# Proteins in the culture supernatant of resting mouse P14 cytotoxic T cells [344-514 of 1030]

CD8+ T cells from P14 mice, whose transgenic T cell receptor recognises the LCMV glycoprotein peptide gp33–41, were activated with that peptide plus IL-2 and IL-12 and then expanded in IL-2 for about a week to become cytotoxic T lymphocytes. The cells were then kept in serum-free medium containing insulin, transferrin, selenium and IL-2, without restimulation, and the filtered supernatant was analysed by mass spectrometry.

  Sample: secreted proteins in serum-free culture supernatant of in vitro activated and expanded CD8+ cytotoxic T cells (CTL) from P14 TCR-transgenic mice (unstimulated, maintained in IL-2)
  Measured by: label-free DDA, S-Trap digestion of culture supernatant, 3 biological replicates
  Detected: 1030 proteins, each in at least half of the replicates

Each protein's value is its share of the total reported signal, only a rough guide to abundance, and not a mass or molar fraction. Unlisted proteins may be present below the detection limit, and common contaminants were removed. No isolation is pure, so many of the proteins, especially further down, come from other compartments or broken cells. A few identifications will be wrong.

Rack1 (Small ribosomal subunit protein RACK1): 0.03%, usual location: cell membrane and cytoplasm; Snd1 (Staphylococcal nuclease domain-containing protein 1): 0.03%, usual location: cytoplasm and nucleus; Eif3i (Eukaryotic translation initiation factor 3 subunit I): 0.03%, usual location: cytoplasm; Vps4b (Vacuolar protein sorting-associated protein 4B): 0.029%, seen in 2 of 3, usual location: late endosome membrane; Gdi2 (Rab GDP dissociation inhibitor beta): 0.029%, usual location: cytoplasm and membrane; Cdc37 (Hsp90 co-chaperone Cdc37): 0.029%, usual location: cytoplasm; Adsl (Adenylosuccinate lyase): 0.029%; Txnrd1 (Thioredoxin reductase 1, cytoplasmic): 0.029%, usual location: cytoplasm; Psmd7 (26S proteasome non-ATPase regulatory subunit 7): 0.028%; Csde1 (Cold shock domain-containing protein E1): 0.028%, usual location: cytoplasm and stress granule; Nsfl1c (NSFL1 cofactor p47): 0.028%, usual location: nucleus and Golgi; Rbbp4 (Histone-binding protein RBBP4): 0.028%, usual location: nucleus and chromosome; Cycs (Cytochrome c, somatic): 0.028%, usual location: mitochondrion; Ppp1r2 (Protein phosphatase inhibitor 2): 0.028%.
Eif3h (Eukaryotic translation initiation factor 3 subunit H): 0.028%, usual location: cytoplasm; Ahcy (Adenosylhomocysteinase): 0.028%, usual location: cytoplasm and melanosome; Cad (Multifunctional protein CAD): 0.028%, usual location: cytoplasm and nucleus; Psmc2 (26S proteasome regulatory subunit 7): 0.028%, usual location: cytoplasm; Ube2i (SUMO-conjugating enzyme UBC9): 0.028%, seen in 2 of 3, usual location: nucleus and cytoplasm; Psmd2 (26S proteasome non-ATPase regulatory subunit 2): 0.028%; Rpl24 (Large ribosomal subunit protein eL24): 0.027%, seen in 2 of 3, usual location: cytoplasm; Raly (RNA-binding protein Raly): 0.027%, usual location: nucleus; Uba2 (SUMO-activating enzyme subunit 2): 0.027%, usual location: cytoplasm and nucleus; Nap1l1 (Nucleosome assembly protein 1-like 1): 0.027%, usual location: nucleus and cytoplasm; Rangap1 (Ran GTPase-activating protein 1): 0.027%, usual location: cytoplasm and nucleus; Adss2 (Adenylosuccinate synthetase isozyme 2): 0.027%, usual location: cytoplasm and mitochondrion; Nucks1 (Nuclear ubiquitous casein and cyclin-dependent kinase substrate 1): 0.026%, usual location: nucleus and chromosome; Erh (Enhancer of rudimentary homolog): 0.026%, usual location: nucleus.
Ssb (Lupus La protein homolog): 0.026%, usual location: nucleus; Mtpn (Myotrophin): 0.026%, seen in 2 of 3, usual location: cytoplasm and nucleus; Bin2 (Bridging integrator 2): 0.025%, usual location: cytoplasm and cell projection; Twf2 (Twinfilin-2): 0.025%, usual location: cytoplasm and cytoskeleton; Ppp2ca (Serine/threonine-protein phosphatase 2A catalytic subunit alpha isoform): 0.025%, usual location: cytoplasm and nucleus; Septin11 (Septin-11): 0.025%, usual location: cytoplasm and cytoskeleton; Ubl5 (Ubiquitin-like protein 5): 0.025%, usual location: cytoplasm and nucleus; Cast (Calpastatin): 0.025%; Dcps (m7GpppX diphosphatase): 0.024%, usual location: cytoplasm and nucleus; Mybbp1a (Myb-binding protein 1A): 0.024%, usual location: nucleus and nucleolus; Rps15 (Small ribosomal subunit protein uS19): 0.023%, usual location: cytoplasm; Eif3e (Eukaryotic translation initiation factor 3 subunit E): 0.023%, usual location: cytoplasm and nucleus; Iqgap1 (Ras GTPase-activating-like protein IQGAP1): 0.023%, usual location: cell membrane and nucleus; Eif3g (Eukaryotic translation initiation factor 3 subunit G): 0.023%, usual location: cytoplasm and nucleus.
Rac1/Rac3 (Ras-related C3 botulinum toxin substrate 1): 0.023%, usual location: cell membrane and melanosome; Cs (Citrate synthase, mitochondrial): 0.023%, usual location: mitochondrion; Blmh (Bleomycin hydrolase): 0.023%, usual location: cytoplasm and cytoplasmic granule; Rpl36 (Large ribosomal subunit protein eL36): 0.023%, usual location: cytoplasm and cytosol; Ahsa1 (Activator of 90 kDa heat shock protein ATPase homolog 1): 0.023%, usual location: cytoplasm and cytosol; Psmb1 (Proteasome subunit beta type-1): 0.023%, usual location: cytoplasm and nucleus; Eif3c (Eukaryotic translation initiation factor 3 subunit C): 0.022%, usual location: cytoplasm; Fabp5 (Fatty acid-binding protein 5): 0.022%, usual location: cytoplasm and nucleus; Psmb4 (Proteasome subunit beta type-4): 0.022%, usual location: cytoplasm and nucleus; Akr1a1 (Aldo-keto reductase family 1 member A1): 0.022%, usual location: cytoplasm and cytosol; Hsp90b1 (Endoplasmin): 0.022%, usual location: endoplasmic reticulum and sarcoplasmic reticulum lumen; Dap (Death-associated protein 1): 0.021%; Capza1 (F-actin-capping protein subunit alpha-1): 0.021%, usual location: cytoplasm and cytoskeleton; Sf1 (Splicing factor 1): 0.021%, usual location: nucleus.
Rcc2 (Protein RCC2): 0.021%, usual location: nucleus and nucleolus; Snrpa (U1 small nuclear ribonucleoprotein A): 0.021%, usual location: nucleus; P4hb (Protein disulfide-isomerase): 0.021%, usual location: endoplasmic reticulum and melanosome; Basp1 (Brain acid soluble protein 1): 0.021%, usual location: cell membrane and cell projection; Hnrnpa3 (Heterogeneous nuclear ribonucleoprotein A3): 0.021%, usual location: nucleus; Usp5 (Ubiquitin carboxyl-terminal hydrolase 5): 0.021%, usual location: cytoplasm and stress granule; Hnrnpd (Heterogeneous nuclear ribonucleoprotein D0): 0.021%, usual location: nucleus and cytoplasm; Psmd11 (26S proteasome non-ATPase regulatory subunit 11): 0.021%; Pak2 (Serine/threonine-protein kinase PAK 2): 0.02%, usual location: cytoplasm and nucleus; Bptf (Bromodomain PHD finger transcription factor): 0.02%, seen in 2 of 3; Kpna4 (Importin subunit alpha-3): 0.02%, usual location: cytoplasm and nucleus; Eif2s3x/Eif2s3y (Eukaryotic translation initiation factor 2 subunit 3, X-linked): 0.02%, usual location: cytoplasm and cytosol; Dnaja2 (DnaJ homolog subfamily A member 2): 0.02%, seen in 2 of 3, usual location: membrane; Tcea1 (Transcription elongation factor A protein 1): 0.02%, usual location: nucleus.
Pdia4 (Protein disulfide-isomerase A4): 0.02%, usual location: endoplasmic reticulum and melanosome; Hars1 (Histidine--tRNA ligase, cytoplasmic): 0.02%, usual location: cytoplasm; Cyrib (CYFIP-related Rac1 interactor B): 0.02%, usual location: membrane and mitochondrion; Eloc (Elongin-C): 0.02%, usual location: nucleus; Pcbp2/Pcbp3 (Poly(rC)-binding protein 2): 0.02%, usual location: nucleus and cytoplasm; Tpp2 (Tripeptidyl-peptidase 2): 0.02%, usual location: cytoplasm and nucleus; Prdx3 (Thioredoxin-dependent peroxide reductase, mitochondrial): 0.02%, usual location: mitochondrion and cytoplasm; Eif3j1/Eif3j2 (Eukaryotic translation initiation factor 3 subunit J-A): 0.02%, usual location: cytoplasm; Mad2l1 (Mitotic spindle assembly checkpoint protein MAD2A): 0.02%, usual location: nucleus and chromosome; Coro1c (Coronin-1C): 0.02%, usual location: cell membrane and cell projection; Psmb3 (Proteasome subunit beta type-3): 0.02%, usual location: cytoplasm and nucleus; Ass1 (Argininosuccinate synthase): 0.02%, usual location: cytoplasm and cytosol; Yars1 (Tyrosine--tRNA ligase, cytoplasmic): 0.019%, usual location: cytoplasm and nucleus; Cd82 (CD82 antigen): 0.019%, usual location: cell membrane and cytoplasmic vesicle.
Tnfrsf9 (Tumor necrosis factor receptor superfamily member 9): 0.019%, usual location: cell membrane; Tma7 (Translation machinery-associated protein 7): 0.019%, seen in 2 of 3; Dhfr (Dihydrofolate reductase): 0.019%, usual location: mitochondrion and cytoplasm; Ada (Adenosine deaminase): 0.019%, usual location: cell membrane and cell junction; Arpc5 (Actin-related protein 2/3 complex subunit 5): 0.019%, usual location: cytoplasm and cytoskeleton; Neb (Nebulin): 0.019%, seen in 2 of 3; Kpna2 (Importin subunit alpha-1): 0.019%, usual location: cytoplasm and nucleus; Lpxn (Leupaxin): 0.019%, usual location: cytoplasm and cell junction; Srm (Spermidine synthase): 0.019%; Prdx6 (Peroxiredoxin-6): 0.019%, usual location: cytoplasm and lysosome; Casp8 (Caspase-8): 0.019%, usual location: cytoplasm and nucleus; Jpt1 (Jupiter microtubule associated homolog 1): 0.019%, usual location: nucleus and cytoplasm; Nsun2 (RNA cytosine C(5)-methyltransferase NSUN2): 0.019%, usual location: nucleus and nucleolus; Usp14 (Ubiquitin carboxyl-terminal hydrolase 14): 0.018%, usual location: cytoplasm and cell membrane.
St13 (Hsc70-interacting protein): 0.018%, seen in 2 of 3, usual location: cytoplasm; Ptpn18 (Tyrosine-protein phosphatase non-receptor type 18): 0.018%, usual location: nucleus and cytoplasm; Phf5a (PHD finger-like domain-containing protein 5A): 0.018%, usual location: nucleus; Samhd1 (Deoxynucleoside triphosphate triphosphohydrolase SAMHD1): 0.018%, usual location: nucleus and chromosome; Cltc (Clathrin heavy chain 1): 0.018%, usual location: cytoplasmic vesicle membrane and membrane; Cwc15 (Spliceosome-associated protein CWC15 homolog): 0.018%, usual location: nucleus; Got1 (Aspartate aminotransferase, cytoplasmic): 0.018%, usual location: cytoplasm; Ak2 (Adenylate kinase 2, mitochondrial): 0.018%, usual location: mitochondrion; Elavl1 (ELAV-like protein 1): 0.018%, usual location: cytoplasm and nucleus; Rrm1 (Ribonucleoside-diphosphate reductase large subunit): 0.018%, usual location: cytoplasm; Lsm8 (U6 snRNA-associated Sm-like protein LSm8): 0.018%, usual location: nucleus; Snrnp70 (U1 small nuclear ribonucleoprotein 70 kDa): 0.018%, usual location: nucleus and nucleoplasm; Thy1 (Thy-1 membrane glycoprotein): 0.018%, usual location: cell membrane; Eif2s1 (Eukaryotic translation initiation factor 2 subunit 1): 0.018%, seen in 2 of 3, usual location: cytoplasm and stress granule.
Tuba4a (Tubulin alpha-4A chain): 0.018%, usual location: cytoplasm and cytoskeleton; Impa2 (Inositol monophosphatase 2): 0.017%, usual location: cytoplasm; Ppp4r1 (Serine/threonine-protein phosphatase 4 regulatory subunit 1): 0.017%, seen in 2 of 3; Rpl35 (Large ribosomal subunit protein uL29): 0.017%, usual location: cytoplasm; Plaa (Phospholipase A-2-activating protein): 0.017%, usual location: nucleus and cytoplasm; Arpp19 (cAMP-regulated phosphoprotein 19): 0.017%, usual location: cytoplasm; Pfdn5 (Prefoldin subunit 5): 0.017%, usual location: nucleus; Syncrip (Heterogeneous nuclear ribonucleoprotein Q): 0.017%, usual location: nucleus and nucleoplasm; Igfbp4 (Insulin-like growth factor-binding protein 4): 0.017%, usual location: secreted; Eif3l (Eukaryotic translation initiation factor 3 subunit L): 0.016%, seen in 2 of 3, usual location: cytoplasm; Clic4 (Chloride intracellular channel protein 4): 0.016%, usual location: cytoplasm and cytoskeleton; Bola2 (BolA-like protein 2): 0.016%, seen in 2 of 3, usual location: cytoplasm and nucleus; Impa1 (Inositol monophosphatase 1): 0.016%, usual location: cytoplasm; Rac2 (Ras-related C3 botulinum toxin substrate 2): 0.016%, seen in 2 of 3, usual location: cytoplasm and membrane.
Stat1 (Signal transducer and activator of transcription 1): 0.016%, usual location: cytoplasm and nucleus; Gimap7 (GTPase, IMAP family member 7): 0.016%; Mcm2 (DNA replication licensing factor MCM2): 0.016%, usual location: nucleus and chromosome; Fkbp5 (Peptidyl-prolyl cis-trans isomerase FKBP5): 0.016%, usual location: cytoplasm and nucleus; Arpc4 (Actin-related protein 2/3 complex subunit 4): 0.016%, usual location: cytoplasm and cytoskeleton; Cars1 (Cysteine--tRNA ligase, cytoplasmic): 0.016%, usual location: cytoplasm; Ddx39b (Spliceosome RNA helicase Ddx39b): 0.016%, usual location: nucleus and cytoplasm; Srsf7 (Serine/arginine-rich splicing factor 7): 0.016%, usual location: nucleus and cytoplasm; Sarnp (SAP domain-containing ribonucleoprotein): 0.015%, usual location: nucleus; Tpr (Nucleoprotein TPR): 0.015%, usual location: nucleus and nuclear pore complex; Mtap (S-methyl-5'-thioadenosine phosphorylase): 0.015%, usual location: cytoplasm and nucleus; Ddx5 (Probable ATP-dependent RNA helicase DDX5): 0.015%, usual location: nucleus and nucleolus; Smc2 (Structural maintenance of chromosomes protein 2): 0.015%, usual location: nucleus and cytoplasm; Rpl27 (Large ribosomal subunit protein eL27): 0.015%, seen in 2 of 3, usual location: cytoplasm and cytosol.
Idi1 (Isopentenyl-diphosphate Delta-isomerase 1): 0.015%, usual location: peroxisome; Eif2a (Eukaryotic translation initiation factor 2A): 0.015%; Gzma (Granzyme A): 0.015%, usual location: secreted and cytoplasmic granule; Paics (Bifunctional phosphoribosylaminoimidazole carboxylase/phosphoribosylaminoimidazole succinocarboxamide synthetase): 0.015%; Copg1 (Coatomer subunit gamma-1): 0.014%, seen in 2 of 3, usual location: cytoplasm and cytosol; Coro7 (Coronin-7): 0.014%, usual location: Golgi and cytoplasmic vesicle; Csrp1 (Cysteine and glycine-rich protein 1): 0.014%, seen in 2 of 3, usual location: nucleus; Cbx5 (Chromobox protein homolog 5): 0.014%, usual location: nucleus and chromosome; Adh5 (Alcohol dehydrogenase class-3): 0.014%, usual location: cytoplasm; Glod4 (Glyoxalase domain-containing protein 4): 0.014%, usual location: mitochondrion; Hmga1 (High mobility group protein HMG-I/HMG-Y): 0.014%, usual location: nucleus and chromosome; H2-K1 (H-2 class I histocompatibility antigen, K-B alpha chain): 0.014%, seen in 2 of 3, usual location: membrane; Ddx3x/D1Pas1/Ddx3y (ATP-dependent RNA helicase DDX3X): 0.014%, usual location: cell membrane and nucleus; Rbm8a (RNA-binding protein 8A): 0.014%, usual location: nucleus and cytoplasm.
Trmt112 (Multifunctional methyltransferase subunit TRM112-like protein): 0.014%, seen in 2 of 3, usual location: nucleus and nucleoplasm; Acot7 (Cytosolic acyl coenzyme A thioester hydrolase): 0.014%, usual location: cytoplasm and cytosol; Farsb (Phenylalanine--tRNA ligase beta subunit): 0.014%, usual location: cytoplasm; Ddt (D-dopachrome decarboxylase): 0.014%, usual location: cytoplasm; Hnrnph1 (Heterogeneous nuclear ribonucleoprotein H): 0.014%, usual location: nucleus and nucleoplasm; Edf1 (Endothelial differentiation-related factor 1): 0.013%, usual location: cytoplasm and nucleus; Ide (Insulin-degrading enzyme): 0.013%, usual location: cytoplasm and cytosol; Smc4 (Structural maintenance of chromosomes protein 4): 0.013%, usual location: nucleus and cytoplasm; Csk (Tyrosine-protein kinase CSK): 0.013%, seen in 2 of 3, usual location: cytoplasm and cell membrane; Rars1 (Arginine--tRNA ligase, cytoplasmic): 0.013%, usual location: cytoplasm and cytosol; Prdx4 (Peroxiredoxin-4): 0.013%, usual location: cytoplasm and endoplasmic reticulum; Clta (Clathrin light chain A): 0.013%, usual location: cytoplasmic vesicle membrane and membrane; Ube2k (Ubiquitin-conjugating enzyme E2 K): 0.013%, usual location: cytoplasm; Rps15a (Small ribosomal subunit protein uS8): 0.013%, usual location: cytoplasm and nucleus.
Fhl3 (Four and a half LIM domains protein 3): 0.013%, usual location: nucleus and cytoplasm; Gspt1/Gspt2 (Eukaryotic peptide chain release factor GTP-binding subunit ERF3A): 0.013%; Eif4a3 (Eukaryotic initiation factor 4A-III): 0.013%, usual location: nucleus and cytoplasm.